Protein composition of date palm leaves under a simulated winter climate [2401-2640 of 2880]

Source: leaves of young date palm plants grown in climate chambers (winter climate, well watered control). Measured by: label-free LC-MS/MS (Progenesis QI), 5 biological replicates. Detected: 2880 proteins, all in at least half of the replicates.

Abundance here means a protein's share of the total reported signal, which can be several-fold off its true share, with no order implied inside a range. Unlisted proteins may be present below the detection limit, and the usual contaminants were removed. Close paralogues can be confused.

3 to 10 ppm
* XP_008774995.1 – microsomal glutathione S-transferase 3-like
* XP_008775099.1 – T-complex protein 1 subunit eta-like
* XP_008775382.1 – pre-mRNA-splicing factor SPF27 homolog
* XP_008776078.1 – urease accessory protein G
* XP_008776159.1 – uncharacterized protein LOC103696343
* XP_008777458.1 – LOW QUALITY PROTEIN: probable aminotransferase ACS12
* XP_008777578.1 – flavonol 4'-sulfotransferase-like
* XP_008777755.1 – scopoletin glucosyltransferase-like
* XP_008777906.1 – LOW QUALITY PROTEIN: ras GTPase-activating protein-binding protein 1-like
* XP_008778462.1 – scopoletin glucosyltransferase-like
* XP_008779426.1 – malonyl-coenzyme A:anthocyanin 3-O-glucoside-6''-O-malonyltransferase-like
* XP_008779506.1 – mRNA-decapping enzyme-like protein
* XP_008779620.1 – serine/arginine-rich splicing factor RSZ21A
* XP_008782475.1 – 40S ribosomal protein S23
* XP_008782956.1 – elongation factor Ts, mitochondrial-like isoform X1
* XP_008783513.1 – amidophosphoribosyltransferase, chloroplastic-like
* XP_008783837.1 – abscisic acid receptor PYL8
* XP_008784582.1 – protein TRIGALACTOSYLDIACYLGLYCEROL 2, chloroplastic-like
* XP_008784795.1 – probable acetyltransferase NATA1-like
* XP_008784950.1 – uncharacterized protein At2g34160-like
* XP_008785506.1 – delta-1-pyrroline-5-carboxylate synthase isoform X1
* XP_008785553.1 – uncharacterized protein LOC103704150 isoform X1
* XP_008785564.1 – peptidyl-prolyl cis-trans isomerase FKBP20-1
* XP_008785884.1 – probable splicing factor 3A subunit 1
* XP_008786013.1 – 60S ribosomal protein L13a-4-like
* XP_008786239.1 – GTP-binding protein SAR1A-like
* XP_008786443.1 – ferrochelatase-2, chloroplastic isoform X1
* XP_008787237.1 – tubulin alpha chain
* XP_008787776.1 – serine/threonine-protein phosphatase BSL3 isoform X1
* XP_008787852.1 – cell division protein FtsZ homolog 2-2, chloroplastic-like
* XP_008788002.1 – large proline-rich protein bag6-B isoform X1
* XP_008788521.1 – trans-cinnamate 4-monooxygenase-like
* XP_008788871.1 – putative pentatricopeptide repeat-containing protein At5g52630
* XP_008789010.1 – protein MODIFIER OF SNC1 11-like isoform X1
* XP_008789105.1 – 60S ribosomal protein L13a-4-like
* XP_008789164.1 – ubiquitin-activating enzyme E1 1 isoform X1
* XP_008789541.1 – ABC transporter F family member 1-like isoform X2
* XP_008790814.1 – elongation factor 1-alpha-like
* XP_008791134.1 – perakine reductase-like
* XP_008791304.1 – flavonoid 3'-monooxygenase-like
* XP_008791969.1 – LOW QUALITY PROTEIN: prolyl endopeptidase
* XP_008792025.1 – 26.5 kDa heat shock protein, mitochondrial
* XP_008793157.1 – UDP-glucose 4-epimerase GEPI48
* XP_008793645.1 – isoleucine--tRNA ligase, cytoplasmic-like isoform X1
* XP_008793678.1 – protein IN2-1 homolog B-like
* XP_008793683.1 – glycine-rich RNA-binding protein 4, mitochondrial-like
* XP_008793720.1 – rhodanese-like domain-containing protein 11, chloroplastic
* XP_008793722.2 – cytochrome P450 71A1-like
* XP_008794525.1 – nitrate reductase
* XP_008794550.1 – pre-mRNA cleavage factor Im 25 kDa subunit 2
* XP_008795242.1 – probable inactive ATP-dependent zinc metalloprotease FTSHI 4, chloroplastic
* XP_008795996.1 – alpha-glucan water dikinase, chloroplastic isoform X2
* XP_008796745.2 – uncharacterized protein LOC103712111 isoform X1
* XP_008796904.1 – ER membrane protein complex subunit 2-A-like
* XP_008797673.1 – LOW QUALITY PROTEIN: lysine--tRNA ligase, chloroplastic/mitochondrial-like
* XP_008798201.1 – reticulon-4-interacting protein 1, mitochondrial
* XP_008799072.1 – obg-like ATPase 1
* XP_008799878.1 – oryzain alpha chain-like isoform X2
* XP_008799936.1 – uncharacterized protein LOC103714460
* XP_008800722.1 – 1,4-dihydroxy-2-naphthoyl-CoA synthase, peroxisomal-like isoform X1
* XP_008800766.1 – protein FLX-like 3
* XP_008801006.1 – uncharacterized protein LOC103715222
* XP_008801919.1 – putative 4-hydroxy-4-methyl-2-oxoglutarate aldolase 3 isoform X1
* XP_008802935.1 – uncharacterized protein LOC103716631
* XP_008803105.1 – protein TOC75-3, chloroplastic-like
* XP_008803144.1 – folylpolyglutamate synthase isoform X2
* XP_008803181.1 – NAP1-related protein 2-like
* XP_008804327.1 – tubulin alpha-1 chain-like
* XP_008804765.1 – polyadenylate-binding protein 2-like isoform X1
* XP_008804793.1 – uncharacterized protein LOC103717975
* XP_008805340.1 – UBP1-associated protein 2A-like
* XP_008807050.1 – vesicle-associated membrane protein 711-like
* XP_008807581.1 – uncharacterized protein LOC103719885
* XP_008807740.1 – histone H2B.11-like
* XP_008809596.1 – UDP-N-acetylglucosamine diphosphorylase 1 isoform X1
* XP_008810062.1 – phenylalanine--tRNA ligase alpha subunit, cytoplasmic
* XP_008810382.1 – plasminogen activator inhibitor 1 RNA-binding protein-like
* XP_008810825.1 – protein ROOT PRIMORDIUM DEFECTIVE 1
* XP_008810923.1 – dihydroorotate dehydrogenase (quinone), mitochondrial isoform X1
* XP_008811580.1 – ABC transporter F family member 5-like
* XP_008811583.1 – developmentally-regulated G-protein 3
* XP_008811756.1 – glucan endo-1,3-beta-glucosidase-like
* XP_008811784.1 – uncharacterized protein LOC103722863
* XP_008811801.1 – ribonuclease J isoform X1
* XP_008812097.1 – gamma-soluble NSF attachment protein-like isoform X1
* XP_008812877.1 – uncharacterized protein LOC103723674 isoform X1
* XP_008812998.1 – beta-catenin-like protein 1
* XP_008813036.1 – polyadenylate-binding protein RBP47-like isoform X1
* XP_008813330.1 – epidermal growth factor receptor substrate 15-like
* XP_008813496.1 – uncharacterized protein LOC103724114
* XP_017697371.1 – pyruvate kinase isozyme G, chloroplastic-like
* XP_017699169.1 – subtilisin-like protease SBT5.4
* XP_017699611.1 – protein transport protein SEC13 homolog B-like
* XP_017699737.1 – RWD domain-containing protein 1-like
* XP_017700101.1 – probable inactive shikimate kinase like 2, chloroplastic isoform X1
* YP_003540953.1 – 30S ribosomal protein S18 (chloroplast)
* YP_003540991.1 – hypothetical chloroplast RF1 (chloroplast)

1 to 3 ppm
* XP_008775107.1 – signal recognition particle 54 kDa protein 2
* XP_008775125.1 – RNA-binding protein 8A-like
* XP_008775136.1 – uncharacterized protein LOC103695549
* XP_008775432.1 – vesicle-associated membrane protein 721-like
* XP_008775570.1 – nuclear pore complex protein NUP155
* XP_008775883.1 – probable alpha,alpha-trehalose-phosphate synthase
* XP_008776383.1 – diaminopimelate epimerase, chloroplastic
* XP_008776487.1 – phospholipase D Z-like
* XP_008776708.1 – probable histone H2A.3
* XP_008776897.1 – LOW QUALITY PROTEIN: actin-interacting protein 1-2-like
* XP_008777086.1 – peroxidase 47-like
* XP_008777194.1 – probable ribosome-binding factor A, chloroplastic
* XP_008777201.1 – multiple organellar RNA editing factor 8, chloroplastic/mitochondrial-like
* XP_008777481.1 – UDP-glycosyltransferase 88F3-like
* XP_008777482.1 – UDP-glycosyltransferase 88F3-like
* XP_008777535.2 – glutathione S-transferase U18-like
* XP_008777757.1 – scopoletin glucosyltransferase-like
* XP_008778001.1 – trans-resveratrol di-O-methyltransferase-like
* XP_008778354.1 – apoptosis inhibitor 5-like protein API5
* XP_008778414.1 – uncharacterized protein LOC103698204 isoform X1
* XP_008779032.1 – presequence protease 1, chloroplastic/mitochondrial-like, partial
* XP_008779385.2 – glyceraldehyde-3-phosphate dehydrogenase 2, cytosolic
* XP_008780815.2 – uncharacterized protein At4g14342, partial
* XP_008781144.1 – nodal modulator 1
* XP_008781327.1 – protein VAC14 homolog
* XP_008781532.1 – protein TPLATE
* XP_008781554.1 – protein GrpE
* XP_008781561.1 – patellin-3-like isoform X1
* XP_008782171.1 – cytochrome c oxidase subunit 6b-1-like
* XP_008783478.1 – succinate dehydrogenase [ubiquinone] flavoprotein subunit, mitochondrial isoform X1
* XP_008784006.1 – uncharacterized protein LOC103703084
* XP_008784116.1 – BEL1-like homeodomain protein 1
* XP_008784544.1 – eukaryotic translation initiation factor 3 subunit A-like
* XP_008785029.1 – 60S ribosomal protein L13-1-like
* XP_008785294.1 – chorismate synthase 2, chloroplastic-like
* XP_008785415.1 – ATP-dependent zinc metalloprotease FTSH 7, chloroplastic
* XP_008785739.1 – UDP-arabinopyranose mutase 3-like
* XP_008786481.1 – prohibitin-1, mitochondrial-like
* XP_008786692.1 – uncharacterized protein LOC103704941
* XP_008787011.1 – beta-fructofuranosidase 1
* XP_008787037.1 – AT-hook motif nuclear-localized protein 10-like isoform X1
* XP_008787046.1 – chromatin remodeling protein EBS-like
* XP_008787173.1 – LOW QUALITY PROTEIN: mitotic checkpoint protein BUB3.1-like
* XP_008787242.1 – soluble inorganic pyrophosphatase 6, chloroplastic-like
* XP_008787310.1 – LOW QUALITY PROTEIN: coatomer subunit gamma-2-like
* XP_008787875.1 – glucose-induced degradation protein 8 homolog
* XP_008787896.1 – putative 3,4-dihydroxy-2-butanone kinase
* XP_008787962.1 – 1-deoxy-D-xylulose 5-phosphate reductoisomerase, chloroplastic
* XP_008788001.1 – dihydrolipoyllysine-residue acetyltransferase component 1 of pyruvate dehydrogenase complex, mitochondrial isoform X1
* XP_008788295.1 – probable phosphoribosylformylglycinamidine synthase, chloroplastic/mitochondrial
* XP_008788566.1 – cysteine proteinase inhibitor A-like
* XP_008788588.1 – probable calcium-transporting ATPase 5, plasma membrane-type isoform X1
* XP_008788973.1 – DEAD-box ATP-dependent RNA helicase 37-like
* XP_008789126.1 – glutamate--cysteine ligase A, chloroplastic-like
* XP_008789524.1 – probable voltage-gated potassium channel subunit beta
* XP_008789891.1 – probable GDP-L-fucose synthase 1
* XP_008790222.1 – translocase of chloroplast 159, chloroplastic-like
* XP_008790737.1 – 60S ribosomal protein L7a-1
* XP_008790954.1 – cinnamoyl-CoA reductase 1-like isoform X1
* XP_008791502.1 – fatty acid amide hydrolase
* XP_008791797.1 – putative RNA-binding protein Luc7-like 2
* XP_008791961.1 – glutathione S-transferase F11-like
* XP_008792533.1 – probable apyrase 2
* XP_008792608.1 – CCG-binding protein 1
* XP_008793012.1 – ubiquitin-conjugating enzyme E2 36 isoform X1
* XP_008793076.1 – eukaryotic translation initiation factor 2 subunit alpha-like
* XP_008793236.1 – transmembrane 9 superfamily member 7-like
* XP_008793726.1 – uncharacterized protein LOC103709952
* XP_008793866.1 – aldehyde dehydrogenase family 2 member B7, mitochondrial-like
* XP_008794003.1 – glycine-rich RNA-binding protein RZ1C isoform X1
* XP_008794338.1 – uncharacterized protein LOC103710418 isoform X1
* XP_008794578.1 – ribulose-phosphate 3-epimerase, cytoplasmic isoform
* XP_008794653.2 – LOW QUALITY PROTEIN: probable acyl-activating enzyme 16, chloroplastic
* XP_008794663.2 – stearoyl-[acyl-carrier-protein] 9-desaturase, chloroplastic
* XP_008794944.1 – SEC23-interacting protein-like
* XP_008795447.1 – pleckstrin homology domain-containing protein 1-like
* XP_008795603.1 – transportin-1-like, partial
* XP_008795699.1 – ADP,ATP carrier protein 1, mitochondrial-like
* XP_008796412.1 – GDT1-like protein 2, chloroplastic
* XP_008796623.1 – glycine-rich RNA-binding protein RZ1C-like isoform X1
* XP_008796652.1 – plasma membrane ATPase 3 isoform X1
* XP_008797219.1 – dnaJ protein ERDJ3B-like isoform X1
* XP_008797529.1 – GTPase Era isoform X1
* XP_008797560.1 – protein FLX-like 2
* XP_008797785.1 – UPF0481 protein At3g47200-like
* XP_008798287.1 – ras-related protein RABA1f
* XP_008798663.1 – V-type proton ATPase subunit E-like
* XP_008798854.1 – uncharacterized protein LOC103713631
* XP_008799234.1 – uncharacterized protein LOC103713951
* XP_008799292.1 – acyltransferase-like protein At1g54570, chloroplastic isoform X1
* XP_008799412.1 – putative ER lumen protein-retaining receptor C28H8.4
* XP_008799558.1 – probable trehalase isoform X1
* XP_008799614.1 – probable inactive ATP-dependent zinc metalloprotease FTSHI 1, chloroplastic
* XP_008799754.1 – syntaxin-71-like
* XP_008800060.1 – uncharacterized protein LOC103714554 isoform X1
* XP_008800257.1 – THUMP domain-containing protein 1 homolog
* XP_008800365.1 – succinate dehydrogenase subunit 5, mitochondrial-like isoform X1
* XP_008801262.1 – DNA-directed RNA polymerase II subunit RPB2
* XP_008801760.1 – tetratricopeptide repeat protein 1
* XP_008802119.1 – cullin-1
* XP_008802207.1 – copper-transporting ATPase PAA1, chloroplastic
* XP_008802372.1 – PTI1-like tyrosine-protein kinase 1
* XP_008803379.1 – alpha-aminoadipic semialdehyde synthase isoform X3
* XP_008803650.1 – small nuclear ribonucleoprotein Sm D1-like
* XP_008804896.1 – COP9 signalosome complex subunit 5b-like
* XP_008805139.1 – glycerophosphodiester phosphodiesterase GDPD6-like isoform X1
* XP_008805786.1 – DEAD-box ATP-dependent RNA helicase 20 isoform X2
* XP_008806009.1 – malate dehydrogenase, chloroplastic-like
* XP_008806092.1 – vesicle-associated membrane protein 727
* XP_008806761.1 – vesicle transport v-SNARE 13-like
* XP_008807453.1 – ABC transporter B family member 26, chloroplastic isoform X1
* XP_008807550.1 – lipoxygenase 6, chloroplastic
* XP_008808327.1 – superoxide dismutase
* XP_008808337.1 – calmodulin-binding protein 60 B-like isoform X2
* XP_008808408.1 – synaptotagmin-2-like isoform X1
* XP_008808868.1 – pre-mRNA-processing protein 40A-like isoform X1
* XP_008809239.1 – uricase-2 isozyme 2
* XP_008809339.1 – probable allantoate deiminase isoform X1
* XP_008809390.1 – protochlorophyllide reductase-like
* XP_008809506.1 – uncharacterized protein LOC103721191 isoform X1
* XP_008809744.1 – pentatricopeptide repeat-containing protein At1g79080, chloroplastic
* XP_008809992.1 – ribulose bisphosphate carboxylase/oxygenase activase, chloroplastic isoform X1
* XP_008810026.1 – ras-related protein Rab7-like
* XP_008810310.1 – proteasome subunit beta type-4-like
* XP_008810395.1 – uncharacterized protein LOC103721822
* XP_008810563.1 – peroxidase 4-like
* XP_008810767.1 – protein farnesyltransferase/geranylgeranyltransferase type-1 subunit alpha
* XP_008810772.1 – probable protein phosphatase 2C 60 isoform X1
* XP_008810879.1 – xylulose kinase isoform X1
* XP_008810970.1 – dnaJ homolog subfamily B member 4-like
* XP_008811104.1 – uncharacterized protein LOC103722355
* XP_008811147.1 – heat shock protein 81-1-like
* XP_008811372.1 – SNF1-related protein kinase regulatory subunit gamma-1-like
* XP_008811410.1 – non-specific lipid-transfer protein-like 1
* XP_008811504.1 – 26S proteasome non-ATPase regulatory subunit 14 homolog
* XP_008812056.1 – ADP-glucose phosphorylase
* XP_008812339.1 – heterogeneous nuclear ribonucleoprotein Q-like
* XP_008812548.1 – stem-specific protein TSJT1
* XP_008813767.1 – 14-3-3-like protein D isoform X1
* XP_017696375.1 – S-linalool synthase-like isoform X1
* XP_017699396.1 – vacuolar protein sorting-associated protein 20 homolog 2-like, partial
* XP_017702361.1 – SKP1-like protein 1A
* YP_003540923.1 – DNA-directed RNA polymerase beta chain (chloroplast)